Hbb-b1, Globin a1 in Rattus norvegicus

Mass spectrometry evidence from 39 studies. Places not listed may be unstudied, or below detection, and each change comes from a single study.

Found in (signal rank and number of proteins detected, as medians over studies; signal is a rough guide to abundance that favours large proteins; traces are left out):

lung  rank 1 of 5100 (1 study)
cerebellum molecular layer  rank 2 of 5100 (1 study)
cerebellar white matter  rank 4 of 4900 (1 study)
kidney  rank 25 of 3800 (2 studies, 8 to 42)
right atrium  rank 43 of 5700 (1 study)
left atrium  rank 49 of 5600 (1 study)
heart left ventricle  rank 50 of 2800 (3 studies, 37 to 240)
skeletal muscle  rank 62 of 3400 (1 study)
right ventricle  rank 120 of 5300 (1 study)
prostate  rank 100 of 3900 (1 study)
left ventricle  rank 120 of 5400 (1 study)
trigeminal ganglion  rank 230 of 4800 (1 study)
neurointermediate lobe of pituitary  rank 350 of 7400 (2 studies, 210 to 480)
liver  rank 260 of 3400 (5 studies, 38 to 1000)
colon  rank 220 of 1800 (1 study)
heart  rank 330 of 2100 (5 studies, 28 to 490)
blood plasma  rank 100 of 210 (2 studies, 100 to 110)
cerebral cortex  rank 480 of 3900 (1 study)
ovary  rank 410 of 2400 (1 study)
tibialis anterior muscle  rank 220 of 640 (1 study)
visual cortex  rank 490 of 1900 (1 study)
plantaris muscle  rank 510 of 1100 (1 study)
medial prefrontal cortex  rank 1100 of 4500 (1 study)
hippocampus  rank 1200 of 5200 (6 studies, 210 to 2400)
cerebrospinal fluid  rank 540 of 990 (1 study)
frontal cortex  rank 1600 of 6700 (1 study)
spinal dorsal horn  rank 980 of 1700 (1 study)

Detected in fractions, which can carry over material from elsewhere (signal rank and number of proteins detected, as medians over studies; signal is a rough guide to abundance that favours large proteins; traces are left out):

spleen, extracellular matrix extract  rank 23 of 480 (1 study)
striatum, membranes  rank 440 of 2400 (1 study)
brain, synaptic vesicles  rank 630 of 3200 (1 study)

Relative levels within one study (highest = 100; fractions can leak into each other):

lung 100, kidney 6, skeletal muscle 2, testis 1
liver 100, kidney 73, brain 57, testis 31

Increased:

hearts of young Sprague-Dawley rats, males and females pooled; doxorubicin vs saline: 12-fold (n=6)
left ventricular myocardium of adult male Sprague-Dawley rats; 4 h after 13.5 min ischemia-reperfusion vs early time point, without preconditioning: 2.1-fold (n=8)

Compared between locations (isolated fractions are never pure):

Rattus norvegicus; lung vs kidney: 15-fold higher (n=4)
Rattus norvegicus; leg muscle vs kidney: 3.2-fold lower (n=4)
Rattus norvegicus; testis vs kidney: 17-fold lower (n=4)
Rattus norvegicus; testis vs liver: 3.3-fold lower (n=3)